**Plasmodium falciparum PF3D7_1415500 (Uncharacterized protein) [A0A144A1F5]**

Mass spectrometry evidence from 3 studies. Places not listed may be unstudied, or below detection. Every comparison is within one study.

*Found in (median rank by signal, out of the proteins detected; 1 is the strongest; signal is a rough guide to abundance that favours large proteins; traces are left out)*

  gametocytes  no. 2700 of 4300 (1 study)
  cultured cells  no. 2600 of 3800 (2 studies, 2400 to 2700)
  asexual blood stage (Plasmodium falciparum with Homo sapiens)  no. 3800 of 5900 (1 study)